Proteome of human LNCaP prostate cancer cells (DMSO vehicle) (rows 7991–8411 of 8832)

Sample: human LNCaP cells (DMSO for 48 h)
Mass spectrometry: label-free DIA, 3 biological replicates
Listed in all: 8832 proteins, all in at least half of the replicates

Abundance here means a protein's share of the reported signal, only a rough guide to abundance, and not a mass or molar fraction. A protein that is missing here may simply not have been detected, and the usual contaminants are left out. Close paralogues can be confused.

symbol	share (ppm)	seen in
SMDT1	3	3/3
FANCG	3	3/3
RAB11FIP2	3	3/3
MAFG	3	3/3
STK35	3	3/3
EFNB1	3	3/3
KBTBD11	3	3/3
E2F3	3	3/3
LIFR	3	3/3
PNMA6A	3	3/3
SLC17A5	3	3/3
ARF3	3	3/3
AEN	3	3/3
HAPSTR1	3	3/3
GPANK1	3	3/3
CRACD	3	3/3
DHDDS	3	3/3
FBXO5	3	3/3
ASPM	3	3/3
SNAPC5	3	2/3
RGN	3	3/3
SKAP1	3	2/3
DNASE1L1	3	2/3
STIL	3	3/3
BCORL1	2.9	3/3
SEMA6A	2.9	3/3
PITX1	2.9	3/3
CNPY4	2.9	3/3
SHB	2.9	3/3
DXO	2.9	3/3
MED21	2.9	3/3
DAPK2	2.9	3/3
CDK18	2.9	2/3
TRDMT1	2.9	3/3
COA1	2.9	3/3
R3HCC1L	2.9	3/3
FBXO16	2.9	3/3
MIB2	2.9	3/3
PAX9	2.9	3/3
PKD2	2.9	3/3
RFWD3	2.9	3/3
TGFBR3	2.9	3/3
ASNSD1	2.9	3/3
TMTC2	2.9	3/3
KLHL28	2.9	3/3
BICRA	2.8	3/3
SYF2	2.8	3/3
SKIL	2.8	3/3
CHFR	2.8	3/3
JAG2	2.8	3/3
ZNF250	2.8	3/3
NHSL1	2.8	3/3
CEP68	2.8	3/3
ZNF654	2.8	3/3
GPRIN1	2.8	3/3
OPTN	2.8	2/3
SH2B1	2.8	2/3
PLPP3	2.8	3/3
EFNB3	2.8	3/3
JADE1	2.8	3/3
IDS	2.8	3/3
TBRG1	2.8	3/3
ALKBH1	2.8	3/3
MLXIP	2.8	3/3
PCGF5	2.8	3/3
ENTPD7	2.8	3/3
RASSF7	2.8	3/3
TFDP2	2.8	3/3
BOD1	2.8	3/3
HECTD2	2.8	3/3
CARMIL2	2.8	2/3
DMTF1	2.8	3/3
ELOF1	2.8	3/3
ZKSCAN4	2.8	3/3
PHETA1	2.8	3/3
DCLRE1A	2.8	3/3
MAP3K1	2.8	3/3
CACNA2D2	2.8	3/3
OASL	2.8	3/3
MANEAL	2.8	3/3
KLHL25	2.8	3/3
GABPB2	2.8	3/3
EEIG1	2.8	3/3
TMEM125	2.8	3/3
UBA7	2.8	3/3
UBAP2L	2.8	3/3
ZNF746	2.7	3/3
SSH1	2.7	3/3
PCDHB2	2.7	3/3
ATF6	2.7	3/3
EHBP1L1	2.7	3/3
ZNF7	2.7	3/3
LRRCC1	2.7	3/3
BRWD3	2.7	2/3
ACAP3	2.7	3/3
TMEM260	2.7	3/3
ICA1L	2.7	2/3
MDM1	2.7	3/3
MLKL	2.7	3/3
TLE2	2.7	3/3
RNF146	2.7	3/3
TRIM23	2.7	3/3
DEAF1	2.7	3/3
WDR25	2.7	3/3
ZNF12	2.7	3/3
CSKMT	2.7	3/3
USP21	2.7	3/3
ERVK-9	2.7	2/3
ZSCAN26	2.7	3/3
BAK1	2.7	3/3
ZNF16	2.7	3/3
SLC9B2	2.7	3/3
KCTD10	2.7	3/3
TMEM181	2.7	3/3
MITD1	2.7	3/3
ZNF563	2.7	2/3
CITED2	2.7	3/3
RNF138	2.7	2/3
PCDH1	2.7	2/3
HOXC9	2.7	3/3
CSTPP1	2.7	3/3
IGF1R	2.7	3/3
ARHGEF39	2.7	3/3
HPS4	2.7	3/3
STK36	2.7	3/3
GRAMD1C	2.7	3/3
TCF7L2	2.7	2/3
ZNF419	2.7	3/3
CNKSR3	2.7	3/3
ATG10	2.7	3/3
HNF1B	2.7	3/3
ZNF8	2.7	3/3
AKAP5	2.7	3/3
ZNF324	2.7	3/3
PSD3	2.7	3/3
CASP8AP2	2.7	3/3
EDEM1	2.7	3/3
BBS4	2.7	3/3
ZSCAN20	2.7	3/3
ZNF829	2.6	3/3
PIGB	2.6	3/3
VAMP4	2.6	3/3
EFR3B	2.6	3/3
GKAP1	2.6	3/3
PIDD1	2.6	3/3
CYSRT1	2.6	3/3
IPP	2.6	3/3
MAML1	2.6	3/3
SS18L2	2.6	3/3
ARID4A	2.6	3/3
NR3C2	2.6	3/3
ITGB1BP1	2.6	3/3
TNFRSF1A	2.6	3/3
TCTN1	2.6	3/3
ZDHHC9	2.6	3/3
RNF166	2.6	3/3
MAPK7	2.6	3/3
SLC2A12	2.6	3/3
DENND2C	2.6	3/3
SCIN	2.6	3/3
SPATA2	2.6	3/3
SMURF2	2.6	3/3
CALCOCO1	2.6	2/3
TM2D3	2.6	3/3
TNFRSF10D	2.6	3/3
UBE2Q2	2.6	3/3
PPP1R12B	2.6	2/3
CXCL16	2.6	3/3
TET3	2.6	3/3
KMT5A	2.6	3/3
ARHGEF10L	2.6	3/3
ZNF678	2.6	3/3
SLC41A2	2.6	3/3
CA13	2.6	3/3
NDUFB2	2.6	3/3
ZNF628	2.6	3/3
HPR	2.6	3/3
SLC7A6	2.6	3/3
APH1B	2.6	3/3
DGAT2	2.6	3/3
CCSAP	2.6	3/3
C11orf52	2.6	3/3
PHLPP2	2.6	3/3
INTU	2.6	3/3
EURL	2.6	3/3
PKIG	2.6	3/3
OTUD3	2.6	3/3
TTLL7	2.6	2/3
SLC1A3	2.6	3/3
KLHL5	2.6	3/3
SHQ1	2.6	3/3
ANKRD13C	2.6	3/3
ODC1	2.5	3/3
RUBCN	2.5	3/3
CLCN5	2.5	3/3
GSTO2	2.5	3/3
TMEM267	2.5	3/3
ERICH1	2.5	3/3
ZNF581	2.5	3/3
TULP4	2.5	3/3
ZBTB37	2.5	3/3
UBE3D	2.5	2/3
SAMD8	2.5	3/3
ZUP1	2.5	3/3
KDM6B	2.5	3/3
ATG14	2.5	3/3
JRKL	2.5	3/3
RHBDF1	2.5	3/3
ITFG2	2.5	3/3
TTYH2	2.5	3/3
SNRK	2.5	3/3
SNX10	2.5	3/3
FAM171A1	2.5	3/3
ZC3H10	2.5	3/3
RAD51D	2.5	3/3
SLX4IP	2.5	3/3
TOB2	2.5	3/3
IRF2	2.5	3/3
TGFBR1	2.5	3/3
WLS	2.5	3/3
LTN1	2.5	3/3
ARMCX4	2.5	2/3
CHURC1	2.5	3/3
DGKD	2.5	2/3
SIMC1	2.5	3/3
PER1	2.5	3/3
CEP104	2.4	3/3
USP53	2.4	3/3
LMBR1	2.4	3/3
SLBP	2.4	3/3
SETD5	2.4	3/3
CHST10	2.4	3/3
ANKRA2	2.4	2/3
IFI44	2.4	3/3
FSD1L	2.4	3/3
PARD3B	2.4	3/3
GORAB	2.4	3/3
PLCD3	2.4	3/3
DNMBP	2.4	3/3
CASD1	2.4	3/3
RPL10L	2.4	3/3
STYXL1	2.4	3/3
TMEM94	2.4	2/3
KIF3C	2.4	3/3
S100PBP	2.4	3/3
ENOX2	2.4	3/3
POLK	2.4	3/3
GIMAP2	2.4	3/3
TAFAZZIN	2.4	3/3
C5orf34	2.4	2/3
TSC22D2	2.4	3/3
DCAF4	2.4	2/3
PLSCR3	2.4	3/3
MIER3	2.4	3/3
GHR	2.4	3/3
CD274	2.4	3/3
WASHC2C	2.4	3/3
ZBTB17	2.4	3/3
MAGED4	2.4	3/3
TMEM231	2.4	3/3
RAP1GAP	2.4	3/3
TRIM44	2.4	3/3
MAP3K8	2.4	3/3
TRAF3IP2	2.4	3/3
FDX2	2.4	3/3
CDNF	2.4	3/3
C8orf76	2.4	3/3
KIAA0753	2.4	2/3
FZD2	2.4	2/3
MNT	2.3	3/3
ST6GALNAC1	2.3	2/3
LTBP3	2.3	3/3
LINS1	2.3	3/3
TCEA2	2.3	3/3
FOXN3	2.3	3/3
RIT1	2.3	3/3
PPP1R35	2.3	3/3
MTBP	2.3	3/3
FUT1	2.3	3/3
PLK4	2.3	3/3
SCNN1A	2.3	3/3
CCDC88A	2.3	3/3
APBA1	2.3	2/3
MID2	2.3	3/3
ZNF92	2.3	2/3
IFIT2	2.3	3/3
GALNT18	2.3	3/3
TYRO3	2.3	3/3
CRTC3	2.3	3/3
LYST	2.3	3/3
ANKEF1	2.3	3/3
ASAP3	2.3	3/3
ZNF709	2.3	3/3
PPP1R3F	2.3	3/3
ZRSR2P1/ZRSR2	2.3	3/3
DYNC2LI1	2.3	3/3
TRIM62	2.3	2/3
B3GALNT2	2.3	3/3
CCDC15	2.3	3/3
JAG1	2.3	2/3
NR2C1	2.3	3/3
LSM11	2.2	3/3
NRXN1	2.2	3/3
MTERF2	2.2	3/3
PIK3AP1	2.2	3/3
SLC49A4	2.2	2/3
ZNF703	2.2	3/3
GUCD1	2.2	3/3
ATG4D	2.2	3/3
FAM50B	2.2	3/3
PLA2G4A	2.2	3/3
IFNGR1	2.2	3/3
FANCM	2.2	3/3
ATXN7	2.2	3/3
ZNF141	2.2	3/3
RFNG	2.2	3/3
NET1	2.2	3/3
GDPD3	2.2	3/3
FAM53B	2.2	3/3
TSPAN6	2.2	2/3
PPP1R11	2.2	3/3
ZNF649	2.2	3/3
LRRC58	2.2	3/3
PCBP4	2.2	3/3
TRMT12	2.2	3/3
SDC4	2.2	3/3
OAF	2.2	3/3
ING2	2.2	3/3
ZNF664	2.2	3/3
GREB1	2.2	3/3
GANC	2.2	3/3
ZBTB4	2.2	3/3
KCTD20	2.2	3/3
ZNF420	2.2	3/3
TTC9	2.1	3/3
KIAA1586	2.1	3/3
CALML4	2.1	3/3
GDF11	2.1	2/3
CNTROB	2.1	3/3
DNASE1	2.1	2/3
CCDC9B	2.1	3/3
TPST1	2.1	3/3
RFX2	2.1	3/3
GAS2	2.1	3/3
TGOLN2	2.1	3/3
LRFN1	2.1	3/3
TBX1	2.1	3/3
TJP1	2.1	3/3
METTL6	2.1	3/3
TMEM120B	2.1	3/3
RFLNB	2.1	3/3
TTC14	2.1	3/3
ZNF624	2.1	3/3
ZNF585B	2.1	3/3
NEK2	2.1	3/3
XPA	2.1	3/3
LTBR	2.1	3/3
SREK1IP1	2.1	3/3
ZNF160	2.1	3/3
DNAJC6	2.1	3/3
THRA	2.1	3/3
NAA38	2.1	3/3
MEGF8	2.1	3/3
SPATA2L	2.1	3/3
TMCC1	2	3/3
COL18A1	2	3/3
AOC1	2	2/3
AXIN1	2	2/3
HYAL2	2	3/3
MFSD1	2	3/3
CDKN2C	2	2/3
PKN3	2	2/3
HAGHL	2	3/3
FBXW8	2	2/3
EFNA4	2	2/3
C9orf40	2	3/3
DESI2	2	3/3
N4BP2L2	2	3/3
LRFN2	2	3/3
PAG1	2	3/3
ZNF726	2	2/3
BAHD1	2	3/3
JADE2	2	2/3
KAT2B	2	2/3
SLC31A1	2	3/3
FER1L4	2	3/3
ATP8A1	2	3/3
C4orf33	2	3/3
FDXACB1	2	3/3
ABCB9	2	3/3
ZBTB49	2	3/3
KBTBD8	2	3/3
FAAP24	2	2/3
ZNF827	2	3/3
ATF3	2	2/3
ZBTB16	2	3/3
ABHD3	2	3/3
SBNO2	2	3/3
SLC22A23	2	3/3
CYB5D2	2	3/3
SRSF8	2	3/3
BTBD1	2	3/3
POLH	2	3/3
NIPA2	2	3/3
RTN4RL2	2	3/3
ZNF805	2	3/3
PLXDC2	2	3/3
TPST2	2	3/3
KLHL21	2	3/3
KCTD17	2	3/3
ROBO3	2	3/3
IFT43	2	3/3
USP45	2	3/3
STARD4	2	3/3
RNF6	2	3/3
METTL25B	1.9	3/3
SPOPL	1.9	3/3
MLH3	1.9	3/3
NLK	1.9	2/3
DUSP10	1.9	3/3
AMIGO2	1.9	3/3